**Homo sapiens TMBIM6 Bax inhibitor 1 [P55061] (entries 1 to 207 of 415)**

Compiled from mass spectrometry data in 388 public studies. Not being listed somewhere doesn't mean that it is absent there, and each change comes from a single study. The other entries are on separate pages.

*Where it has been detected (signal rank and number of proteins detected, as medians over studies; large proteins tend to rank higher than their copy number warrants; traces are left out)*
- HCC1937 cells	#170 of 4100 (1 study)
- MDA-MB-415 cells	#380 of 4000 (1 study)
- CD8+ T cell clones	#500 of 2800 (1 study)
- IMR-90 cells	#940 of 7500 (1 study)
- SUM159PT cells	#1100 of 5600 (2 studies, 990 to 1200)
- exocrine pancreas parenchyma	#1200 of 5900 (1 study)
- metastatic pancreatic ductal adenocarcinoma tumor	#1400 of 7000 (1 study)
- microglia	#1500 of 7200 (1 study)
- Capan-2 cells	#1200 of 4900 (1 study)
- kidney organoids	#1200 of 4200 (1 study)
- T47D cells	#1500 of 5600 (5 studies, 65 to 3900)
- MDA-MB-231-LM2 cells	#1500 of 5600 (1 study)
- skin organoid epidermis	#1800 of 7100 (1 study)
- jejunal enteroids	#1800 of 6700 (1 study)
- glioma stem cells	#1800 of 7000 (3 studies, 1200 to 1900)
- differentiated neural progenitor cells	#1700 of 5900 (1 study)
- kidney endothelial cells	#2000 of 8500 (1 study)
- liver	#1600 of 4800 (14 studies, middle half 1300 to 2100)
- A431 cells	#2000 of 7900 (3 studies, 1500 to 5200)
- HPAF-II cells	#1600 of 4900 (1 study)
- brain endothelial cells	#2100 of 8500 (1 study)
- endothelial colony forming cells	#2100 of 8300 (1 study)
- primary hepatocytes	#1700 of 5400 (2 studies)
- SK-BR-3 cells	#1800 of 5600 (1 study)
- hepatocytes	#1500 of 3800 (6 studies, 760 to 1700)
- SK-N-BE(2) cells	#2100 of 7600 (1 study)
- iPSC-derived microglia	#1800 of 5000 (2 studies, 1100 to 2500)
- blood outgrowth endothelial cells	#2300 of 8300 (1 study)
- hepatocyte spheroids	#1500 of 3200 (3 studies, 1200 to 1700)
- hepatic stellate cells	#2100 of 6400 (1 study)
- liver endothelial cells	#2400 of 8400 (1 study)
- aortic endothelial cells	#2500 of 8600 (1 study)
- jejunal mucosa	#2200 of 6400 (1 study)
- colorectal cancer organoids	#2200 of 6400 (1 study)
- HUVEC	#2500 of 8500 (3 studies, 2000 to 3000)
- THP-1 macrophages	#2000 of 5500 (3 studies, 1900 to 2500)
- lung endothelial cells	#2500 of 8500 (1 study)
- iPSC-derived endothelial cells	#2300 of 6700 (1 study)
- cardiac endothelial cells	#2500 of 8400 (1 study)
- iPSC-derived astrocytes (Homo sapiens with JC polyomavirus)	#2400 of 7600 (1 study)
- colorectal tumor	#2800 of 10000 (1 study)
- pancreatic stroma	#2000 of 5300 (1 study)
- LGG275 astrocytoma cells	#2000 of 5300 (1 study)
- jejunal enterocytes	#2200 of 6200 (1 study)
- H1944 cells	#1500 of 2700 (1 study)
- hepatocyte-like cells	#1700 of 3300 (1 study)
- astrocytes	#2200 of 5600 (1 study)
- iPSC-derived cardiomyocytes	#2400 of 6500 (3 studies, 1800 to 2800)
- HaCaT cells	#2800 of 9000 (2 studies, 1800 to 3900)
- MV4-11 cells	#2700 of 8400 (2 studies, 1100 to 4400)
- germinal vesicle oocytes	#2300 of 6000 (1 study)
- dermal fibroblasts	#2100 of 4900 (6 studies, 940 to 4200)
- astrocytes (Homo sapiens with Human immunodeficiency virus 1 with Severe acute respiratory syndrome coronavirus 2)	#2300 of 5600 (1 study)
- MCF-7 cells	#2600 of 7200 (15 studies, middle half 1800 to 3900)
- proximal tubular epithelial cells	#2400 of 6400 (1 study)
- UM-UC-3 cells	#2200 of 5200 (1 study)
- diffuse intrinsic pontine glioma cells	#1800 of 3300 (1 study)
- PEO1 cells	#2500 of 6300 (1 study)
- H441 cells	#2700 of 7700 (2 studies, 2600 to 2800)
- A549 cells	#2800 of 7900 (7 studies, 2100 to 5400)
- astrocytes (Homo sapiens with Severe acute respiratory syndrome coronavirus 2)	#2400 of 5600 (1 study)
- neural stem cells	#2900 of 8400 (2 studies, 2700 to 3100)
- skin fibroblasts	#2300 of 5100 (4 studies, 2200 to 4800)
- sperm	#2300 of 5000 (3 studies, 2000 to 5600)
- SK-MEL-2 cells	#2900 of 8000 (1 study)
- induced pluripotent stem cells	#2900 of 8000 (7 studies, 1800 to 6600)
- bone marrow	#2100 of 3800 (2 studies, 1100 to 3000)
- BxPC-3 cells	#1900 of 3400 (1 study)
- HFF-1 cells (Homo sapiens with Human betaherpesvirus 5)	#2400 of 5100 (1 study)
- dermal microvascular endothelial cells	#2800 of 6700 (2 studies, 2000 to 3500)
- hepatic progenitor cells	#2000 of 3400 (1 study)
- 22Rv1 cells	#2700 of 6000 (5 studies, 2100 to 3100)
- blood neutrophils	#2200 of 4000 (6 studies, 1800 to 3500)
- adrenal gland	#2400 of 4900 (2 studies, 2200 to 2700)
- BT-474 cells	#3100 of 7700 (2 studies, 1800 to 4400)
- KYSE-270 cells	#3200 of 8300 (1 study)
- fibroblasts	#2400 of 4700 (2 studies, 2300 to 2500)
- KGN cells	#2300 of 4200 (2 studies, 2000 to 2600)
- limbal epithelial stem cells	#2300 of 4100 (1 study)
- HCT-15 cells	#2600 of 5400 (1 study)
- thoracic aorta	#2900 of 6800 (1 study)
- NCI-H1975 cells	#3200 of 7900 (1 study)
- LNCaP AI cells	#2900 of 6700 (1 study)
- iPSC-derived midbrain dopaminergic neurons	#3000 of 6800 (2 studies, 2500 to 3400)
- foreskin fibroblasts	#2500 of 4800 (1 study)
- SKOV3-IP1 cells	#2900 of 6300 (1 study)
- SW480 cells	#3400 of 8800 (2 studies, 1800 to 4900)
- bone marrow mesenchymal stem cells	#2300 of 4000 (1 study)
- low-grade serous ovarian carcinoma cell lines	#2700 of 5500 (1 study)
- GAMG cells	#3000 of 7000 (2 studies, 2600 to 3400)
- ERα-CALUX cells	#2500 of 4700 (1 study)
- bile duct	#2500 of 4600 (1 study)
- iPSC-derived dopaminergic neurons	#3400 of 8800 (1 study)
- CD4+ T cells	#3200 of 7700 (2 studies, 2300 to 4200)
- AC16 cells	#3000 of 6500 (2 studies, 2300 to 3700)
- urothelial tumor cells	#2300 of 3700 (1 study)
- HT-1080 cells	#3100 of 6900 (2 studies, 3000 to 3200)
- prostate cancer cells	#3700 of 9600 (1 study)
- HPNE cells	#2700 of 4900 (1 study)
- HPAC cells	#3000 of 6100 (1 study)
- T-REx-293 cells	#3600 of 8900 (1 study)
- SaOS-2 cells	#3200 of 7000 (1 study)
- Caco-2 cells	#2800 of 5200 (1 study)
- RKO cells	#2900 of 5600 (4 studies, 2300 to 3100)
- iPSC-derived macrophages	#3300 of 7200 (2 studies, 3200 to 3300)
- BT-20 cells	#3000 of 6000 (2 studies, 280 to 5700)
- LPS141 cells	#3500 of 8200 (1 study)
- HFF-1 cells	#3200 of 7200 (2 studies, 2100 to 4400)
- MDA-MB-468 cells	#3200 of 6700 (3 studies, 2600 to 4500)
- SK-MEL-147 cells	#3400 of 8000 (1 study)
- enteroids	#3100 of 6300 (1 study)
- Huh7 cells	#3400 of 7600 (7 studies, 2700 to 5000)
- AGS cells	#2800 of 5300 (3 studies, 2800 to 4900)
- bronchial epithelial cells	#2600 of 4600 (2 studies, 2200 to 3200)
- NCI-H2030 cells	#3500 of 7900 (1 study)
- ovarian tumor	#3400 of 7300 (3 studies, 1800 to 4600)
- pelvis bone marrow	#2900 of 5500 (1 study)
- skeletal muscle	#2700 of 4600 (2 studies, 2000 to 3400)
- mammary xenograft tumor (Homo sapiens with Mus musculus)	#3600 of 8100 (1 study)
- iPSC-derived myoblasts	#3000 of 5700 (1 study)
- MM1 cells	#3100 of 5900 (1 study)
- MRC-5 cells	#2700 of 4700 (2 studies, 2100 to 3400)
- PNT1A cells	#2900 of 5300 (1 study)
- Hs 578T cells	#3100 of 5800 (1 study)
- T-ALL cells	#3500 of 7500 (1 study)
- U2OS cells	#3300 of 6700 (7 studies, 1200 to 4000)
- HEK293 cells	#3400 of 7300 (14 studies, middle half 2600 to 4200)
- U-87 MG cells	#3600 of 7900 (2 studies, 3100 to 4100)
- cultured cancer cells	#3700 of 8300 (1 study)
- EGI-1 cells	#3100 of 5800 (1 study)
- embryoid bodies	#2800 of 4700 (1 study)
- LNCaP cells	#3200 of 6100 (4 studies, 2200 to 3900)
- SW1463 cells	#3800 of 8600 (1 study)
- bladder cancer cell lines	#2900 of 4900 (1 study)
- craniopharyngioma	#3000 of 5300 (1 study)
- embryonic stem cells	#3700 of 8100 (4 studies, 650 to 5500)
- keratinocytes	#2600 of 4000 (1 study)
- bone marrow mesenchymal stromal cells	#2900 of 4800 (2 studies, 1700 to 4000)
- K562 cells	#3600 of 7400 (8 studies, middle half 2900 to 4000)
- exocrine pancreas	#3400 of 6700 (1 study)
- VCaP cells	#3300 of 6300 (2 studies, 3200 to 3400)
- TIG-3 cells	#3400 of 6700 (1 study)
- DLD-1 cells	#4000 of 9300 (2 studies, 3900 to 4200)
- urothelial tumoroids	#2600 of 3800 (1 study)
- subcutaneous adipose tissue	#2900 of 4800 (2 studies, 2500 to 3400)
- HT-29 cells	#4000 of 9100 (3 studies, 3800 to 5400)
- pancreatic duct-like organoids	#2800 of 4200 (1 study)
- peripheral blood leukemia cells	#3200 of 5700 (2 studies, 3100 to 3400)
- CD8+ CAR-T cells	#3400 of 6400 (1 study)
- intestinal organoid monolayers (Homo sapiens with microbial community)	#3400 of 6300 (1 study)
- lung tumor	#3500 of 6800 (2 studies, 2900 to 4200)
- meibomian gland carcinoma cells	#2600 of 3800 (1 study)
- MIA PaCa-2 cells	#3300 of 6000 (4 studies, 2500 to 5800)
- THP-1 cells	#3400 of 6300 (2 studies, 3300 to 3500)
- pancreatic tumor	#3900 of 8200 (2 studies, 2400 to 5500)
- MDA-MB-231 cells	#3500 of 6400 (5 studies, 2800 to 5800)
- iPSC-derived astrocytes	#3600 of 6800 (3 studies, 2500 to 3800)
- Ishikawa cells	#3600 of 6800 (1 study)
- breast tumor	#3300 of 5700 (2 studies, 2800 to 3700)
- BLM cells	#3800 of 7700 (1 study)
- EBC-1 cells	#3700 of 7100 (1 study)
- MUTZ-3 cells	#2800 of 4200 (1 study)
- Jurkat cells	#3800 of 7500 (5 studies, 740 to 5100)
- lung microvascular endothelial cells	#3000 of 4600 (1 study)
- Huh7 cells (Homo sapiens with SARS coronavirus)	#3600 of 6500 (1 study)
- ovarian carcinoma	#3000 of 4400 (1 study)
- ML-2 cells	#3400 of 5800 (1 study)
- cultured adipocytes	#3500 of 6000 (1 study)
- liver sinusoidal endothelial cells	#3700 of 6800 (1 study)
- lymphoma cell lines	#4300 of 9100 (1 study)
- monocyte-derived macrophages	#3400 of 5700 (3 studies, 1100 to 3600)
- DU145 cells	#3600 of 6200 (2 studies)
- intestinal epithelial cell monolayers	#3400 of 5500 (1 study)
- bronchial epithelial cells (Homo sapiens with Severe acute respiratory syndrome coronavirus 2)	#3300 of 5400 (1 study)
- bronchial epithelial cells (Homo sapiens with Severe acute respiratory syndrome-related coronavirus)	#3400 of 5400 (1 study)
- H460 cells	#3700 of 6500 (1 study)
- EA.hy926 cells	#4100 of 7900 (2 studies, 2800 to 5400)
- iPSC-derived neurons	#3800 of 6600 (1 study)
- iPSC-derived cardiac cells	#3900 of 6800 (1 study)
- Panc-1 cells	#3800 of 6600 (3 studies, 2300 to 4500)
- colon mucosa	#3300 of 4900 (1 study)
- MRC-5 cells (Homo sapiens with Simian adenovirus Y25 with Severe acute respiratory syndrome coronavirus 2)	#3600 of 5900 (1 study)
- MCF10A cells	#3900 of 6800 (4 studies, 2300 to 5000)
- synovial membrane	#3900 of 7000 (1 study)
- HepG2 cells	#4300 of 8200 (7 studies, 3200 to 5100)
- Kasumi-1 cells	#3600 of 5900 (1 study)
- HCT116 cells	#3800 of 6300 (10 studies, middle half 3200 to 4400)
- LS1034 cells	#4200 of 7900 (1 study)
- neural progenitor cells	#4100 of 7500 (2 studies, 3500 to 4800)
- Mono-Mac-6 cells	#3700 of 6000 (1 study)
- memory T cells	#3600 of 5500 (1 study)
- breast	#4100 of 7300 (1 study)
- colon organoids	#4200 of 7500 (1 study)
- iPSC-derived midbrain progenitor cells	#4000 of 6700 (1 study)
- cholangiocytes	#4300 of 7500 (1 study)
- liver metastasis	#4200 of 7000 (1 study)
- A375 cells	#4500 of 8000 (4 studies, 3700 to 5200)
- Huh7 cells (Homo sapiens with Severe acute respiratory syndrome coronavirus 2)	#4400 of 7600 (1 study)
- GSC456 glioblastoma stem cells	#4200 of 7000 (1 study)
- OE33 cells	#3700 of 5500 (1 study)
- myocardium	#3900 of 6000 (1 study)
- TT cells	#4500 of 8100 (1 study)
- UT-7 cells	#3900 of 5900 (1 study)
- pericytes	#4100 of 6500 (1 study)
- trophectoderm-like cells	#4700 of 8600 (1 study)
- transplanted colon organoids	#4200 of 6700 (1 study)
- RS4;11 cells	#3900 of 5800 (1 study)